Title: Protein composition of wild-type mouse liver (rows 1–415 of 3736)

Whole livers were taken from wild-type mice, drawn from a study of fatty liver in ageing mice, and their proteins were measured by label-free mass spectrometry. The study centres on the O-GlcNAc transferase OGT, which attaches N-acetylglucosamine to proteins such as the tRNA synthetase complex component AIMP2, and on the DNA-repair enzyme PARP1. Samples from the wild-type groups are combined here into one profile of normal liver.

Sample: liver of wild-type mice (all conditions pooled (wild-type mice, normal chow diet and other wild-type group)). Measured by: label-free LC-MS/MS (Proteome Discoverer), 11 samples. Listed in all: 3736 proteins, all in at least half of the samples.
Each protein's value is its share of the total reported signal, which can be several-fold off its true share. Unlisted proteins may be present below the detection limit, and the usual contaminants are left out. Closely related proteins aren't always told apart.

Cps1: 130000 ppm; Bhmt: 20000 ppm; Acaa2: 17000 ppm; Fabp1: 16000 ppm; Ca3: 16000 ppm; Actb: 15000 ppm; Atp5f1b: 14000 ppm; Aldob: 14000 ppm.
Atp5f1a: 11000 ppm; Gstp1: 11000 ppm; Gsta3: 11000 ppm; Gstm1: 10000 ppm; Q3U4D1 (Adenosylhomocysteinase): 9500 ppm; Aldh1l1: 9200 ppm; Gapdh: 9100 ppm; Glud1: 9100 ppm.
Hspa5: 8900 ppm; Arg1: 8700 ppm; Hmgcs2: 8300 ppm; Cat: 8200 ppm; Aldh2: 7900 ppm; Hbb-bs: 7500 ppm; Pcx: 7400 ppm; EG433182: 7200 ppm.
Hspd1: 6900 ppm; P4hb: 6800 ppm; Aldh1a1: 6300 ppm; Mup8: 5600 ppm; Scp2: 5400 ppm; Adh1: 5400 ppm; Hspa8: 5100 ppm; Ces1d: 5100 ppm.
Sord: 5100 ppm; Fbp1: 4700 ppm; Krt8: 4700 ppm; Sardh: 4600 ppm; Rgn: 4600 ppm; Sod1: 4600 ppm; Akr1c6: 4600 ppm; Alb: 4600 ppm.
Got2: 4600 ppm; Fasn: 4500 ppm; Krt18: 4500 ppm; Otc: 4400 ppm; Mat1a: 4400 ppm; Hsp90b1: 4200 ppm; Prdx1: 4200 ppm; Hpd: 4100 ppm.
Selenbp1: 4000 ppm; aco1: 3900 ppm; Idh1: 3800 ppm; Hsp90ab1: 3600 ppm; Hadha: 3600 ppm; Asl: 3500 ppm; Etfa: 3400 ppm; Pdia3: 3400 ppm.
Acox1: 3400 ppm; Ephx2: 3300 ppm; Dmgdh: 3300 ppm; Acat1: 3200 ppm; Fah: 3200 ppm; Hspa9: 3100 ppm; Pygl: 3000 ppm; Hadhb: 2800 ppm.
Gnmt: 2800 ppm; Pgk1: 2800 ppm; Aldh4a1: 2800 ppm; Prdx6: 2700 ppm; Ces3a: 2700 ppm; Ldha: 2600 ppm; Cyb5a: 2600 ppm; Tubb4b: 2600 ppm.
Tkt: 2600 ppm; Tkfc: 2500 ppm; Acsl1: 2500 ppm; Mdh1: 2400 ppm; Aldh6a1: 2400 ppm; Gstz1: 2300 ppm; Etfb: 2300 ppm; Ehhadh: 2300 ppm.
Hsd17b8: 2300 ppm; Mdh2: 2200 ppm; Ppia: 2100 ppm; Pgm1: 2100 ppm; Mthfd1: 2000 ppm; Tpi1: 2000 ppm; Vcp: 2000 ppm; Ugt1a5: 2000 ppm.
Aco2: 1900 ppm; Ces1f: 1900 ppm; Slc25a5: 1900 ppm; Uqcrc2: 1900 ppm; Acaa1a: 1900 ppm; Calr: 1800 ppm; Hadh: 1700 ppm; Aldh7a1: 1700 ppm.
mKIAA0034: 1700 ppm; Ugt2b5: 1700 ppm; Cyp2d26: 1700 ppm; Haao: 1700 ppm; Pah: 1600 ppm; Lap3: 1600 ppm; Uqcrc1: 1600 ppm; Acadm: 1600 ppm.
Uroc1: 1500 ppm; Hsd17b4: 1500 ppm; Pdia4: 1500 ppm; Aass: 1500 ppm; Fmo5: 1400 ppm; Akr1a1: 1400 ppm; Cth: 1400 ppm; Rps27a: 1400 ppm.
Aox3: 1400 ppm; Tuba1c: 1400 ppm; Acadl: 1400 ppm; Slc25a13: 1400 ppm; Pklr: 1400 ppm; Got1: 1300 ppm; Acat3: 1300 ppm; Por: 1300 ppm.
Oat: 1300 ppm; Cyp2f2: 1300 ppm; Fh: 1300 ppm; Cyp2e1: 1300 ppm; Acadvl: 1300 ppm; Snd1: 1300 ppm; Pgrmc1: 1300 ppm; Suclg2: 1300 ppm.
Gpd2: 1300 ppm; Adk: 1300 ppm; Mttp: 1300 ppm; Tst: 1200 ppm; Acsm1: 1200 ppm; Ugp2: 1200 ppm; Gpd1: 1200 ppm; Uox: 1200 ppm.
Sdha: 1200 ppm; Ftcd: 1200 ppm; Actn4: 1200 ppm; Apoa1: 1200 ppm; Cyp2d10: 1200 ppm; Acsf2: 1200 ppm; Atp5pd: 1100 ppm; Cyp2c29: 1100 ppm.
H2bc3: 1100 ppm; Gcdh: 1100 ppm; Atp5po: 1100 ppm; Sec14l2: 1100 ppm; Hdlbp: 1100 ppm; Glul: 1100 ppm; Iqgap2: 1100 ppm; Rrbp1: 1100 ppm.
Gpx1: 1100 ppm; Hal: 1100 ppm; Acly: 1100 ppm; Adh5: 1100 ppm; Cyp3a11: 1100 ppm; Dbi: 1000 ppm; Acads: 1000 ppm; Myh9: 1000 ppm.
Cs: 1000 ppm; Pgam1: 1000 ppm; Hnrnpa2b1: 1000 ppm; Glo1: 1000 ppm; Rida: 1000 ppm; Hyou1: 1000 ppm; Echs1: 1000 ppm; Anxa5: 990 ppm.
C3: 990 ppm; Mtco2: 990 ppm; Aldh8a1: 980 ppm; Eci1: 980 ppm; Gm20390: 980 ppm; Phb1: 970 ppm; Ephx1: 960 ppm; Cyb5r3: 930 ppm.
Anxa6: 920 ppm; Csad: 920 ppm; Phb2: 920 ppm; Eif4a1: 910 ppm; Ces2a: 900 ppm; Hsd17b10: 900 ppm; Tf: 900 ppm; Etfdh: 900 ppm.
Slc27a2: 890 ppm; Aldh9a1: 890 ppm; Qdpr: 860 ppm; Hgd: 850 ppm; Prdx5: 850 ppm; Ftl1: 850 ppm; Serpina1d: 850 ppm; H2aw: 840 ppm.
Ddt: 840 ppm; Ivd: 820 ppm; Maob: 820 ppm; Hspe1: 820 ppm; Ppa1: 820 ppm; Grhpr: 820 ppm; Rps18: 800 ppm; Rps4x: 790 ppm.
H4c1: 790 ppm; Rdx: 780 ppm; Decr1: 780 ppm; Shmt2: 780 ppm; Pdia6: 770 ppm; Dpys: 770 ppm; Ak2: 770 ppm; Akr1c14: 760 ppm.
Urod: 760 ppm; Aifm1: 760 ppm; Cycs: 750 ppm; Mug1: 750 ppm; Hsp90aa1: 740 ppm; Aldh3a2: 740 ppm; Ugt2b1: 730 ppm; Rpsa: 730 ppm.
Abcd3: 730 ppm; Rps3: 720 ppm; Suclg1: 720 ppm; Abat: 720 ppm; Dbt: 720 ppm; Atp1a1: 710 ppm; Akr1c13: 710 ppm; Serpina3k: 710 ppm.
Glyat: 700 ppm; Cyp2c50: 700 ppm; Cyp1a2: 700 ppm; Ndufs1: 690 ppm; Eef1g: 690 ppm; Immt: 690 ppm; Pcca: 690 ppm; Gpt: 680 ppm.
Aadac: 680 ppm; Me1: 680 ppm; Dld: 680 ppm; Idh2: 680 ppm; Gpi: 680 ppm; Rpn1: 670 ppm; Uba1: 670 ppm; Rpl7: 670 ppm.
Ganab: 670 ppm; Pck1: 660 ppm; Ndrg2: 660 ppm; Rpl6: 660 ppm; Rpl4: 660 ppm; Aldh1b1: 650 ppm; Cyp2a12: 650 ppm; Flnb: 650 ppm.
Tufm: 650 ppm; Cyp2d9: 650 ppm; Ugdh: 650 ppm; Tln1: 650 ppm; Rps3a: 640 ppm; Hacl1: 640 ppm; Ak3: 630 ppm; Rpl7a: 630 ppm.
Atp5pb: 630 ppm; Ces2e: 630 ppm; Rpl5: 630 ppm; Vim: 630 ppm; Dync1h1: 630 ppm; Sult2a8: 630 ppm; Gm4952: 620 ppm; Cpt2: 620 ppm.
Blvrb: 620 ppm; Rps19: 600 ppm; Rplp0: 600 ppm; Pzp: 600 ppm; Cox4i1: 600 ppm; Park7: 590 ppm; Hmgcl: 590 ppm; Aldh1a7: 590 ppm.
Suox: 590 ppm; Taldo1: 580 ppm; Chdh: 580 ppm; Inmt: 580 ppm; Cbs: 580 ppm; Acox2: 570 ppm; Agl: 570 ppm; Pabpc1: 570 ppm.
Sod2: 560 ppm; Apoe: 560 ppm; Akr7a2: 560 ppm; Ywhae: 560 ppm; Ppib: 560 ppm; Pdha1: 550 ppm; Cyp27a1: 550 ppm; Acsl5: 550 ppm.
Slc25a3: 550 ppm; Gbe1: 540 ppm; Bdh1: 540 ppm; Abhd14b: 540 ppm; Atp5d: 540 ppm; H3-3a: 540 ppm; Gstt1: 540 ppm; H1-4: 540 ppm.
Pbld2: 540 ppm; Gdi2: 530 ppm; Rdh7: 530 ppm; Sdhb: 520 ppm; Dpyd: 520 ppm; Bphl: 520 ppm; Vwa8: 520 ppm; Hnrnpk: 510 ppm.
Lmna: 510 ppm; Plec: 510 ppm; Sucla2: 510 ppm; Cox5a: 500 ppm; Oplah: 500 ppm; Hsd11b1: 500 ppm; Aars1: 500 ppm; Eef1d: 500 ppm.
Vcl: 490 ppm; Bckdha: 490 ppm; Lonp1: 490 ppm; Ogdh: 490 ppm; Amacr: 480 ppm; Rpl3: 480 ppm; Fdps: 480 ppm; Qprt: 480 ppm.
Hibadh: 480 ppm; Cyc1: 480 ppm; Atp5c1: 480 ppm; Eprs: 470 ppm; Amdhd1: 470 ppm; Ces1: 470 ppm; Fga: 470 ppm; Canx: 460 ppm.
Ywhaz: 460 ppm; Cct8: 460 ppm; Aspdh: 460 ppm; Dlst: 460 ppm; Lrpprc: 460 ppm; Rpl13: 460 ppm; Gstk1: 460 ppm; Cyb5b: 450 ppm.
Nipsnap1: 450 ppm; Shmt1: 450 ppm; Khk: 450 ppm; Hoga1: 450 ppm; Agxt: 440 ppm; Slc27a5: 440 ppm; Cbr1: 440 ppm; Ugt1a1: 430 ppm.
Mmut: 430 ppm; Cct2: 430 ppm; Hibch: 430 ppm; Rpn2: 430 ppm; Rpl8: 430 ppm; Cox5b: 430 ppm; Ugt2a3: 430 ppm; Rpl26: 430 ppm.
Mrps30: 430 ppm; Spr: 420 ppm; Pebp1: 420 ppm; Trap1: 420 ppm; Tmt1b: 410 ppm; Mup2: 410 ppm; Prdx2: 410 ppm; Cox6c: 400 ppm.
Msra: 400 ppm; Comt: 400 ppm; Mpst: 400 ppm; Gm45713: 400 ppm; Mtarc2: 400 ppm; Sptbn1: 400 ppm; Vdac1: 400 ppm; Lrp1: 400 ppm.
Ugt2b34: 400 ppm; Rps16: 390 ppm; Rps9: 390 ppm; Hnrnpu: 390 ppm; Aadat: 390 ppm; Mvp: 390 ppm; Selenbp2: 390 ppm; Ldhd: 390 ppm.
Sult1a1: 380 ppm; Dlat: 380 ppm; Cpt1a: 380 ppm; Ugt2b36: 370 ppm; Apob: 370 ppm; Ncl: 370 ppm; Hspa4: 370 ppm; Dhdh: 370 ppm.
Rpl23a: 370 ppm; Fgg: 370 ppm; Eif3a: 360 ppm; Agxt2: 360 ppm; Cryz: 360 ppm; Hnrnpa3: 360 ppm; Ndufs2: 360 ppm; Sec14l4: 350 ppm.
Gart: 350 ppm; Prodh: 350 ppm; Nit2: 350 ppm; Rps2: 350 ppm; Mccc1: 340 ppm; Kynu: 340 ppm; Sephs2: 340 ppm; H6pd: 340 ppm.
Rps7: 340 ppm; Gulo: 340 ppm; Mup20: 340 ppm; Sds: 330 ppm; Acaca: 330 ppm; Acaa1b: 330 ppm; Sec23a: 330 ppm; Psmd2: 330 ppm.
Rps13: 320 ppm; Vars: 320 ppm; Calm2: 320 ppm; Esd: 320 ppm; rps14: 320 ppm; Mgst1: 320 ppm; Rpl10a: 320 ppm.

Carbamoyl-phosphate synthase 1 tops the list by a wide margin, and other urea-cycle enzymes such as arginase-1 and ornithine transcarbamylase also rank highly. Enzymes of methionine and one-carbon metabolism (Bhmt, Mat1a, adenosylhomocysteinase, Aldh1l1) and the liver fatty acid-binding protein are also prominent. Beta-globin comes from blood retained in the tissue.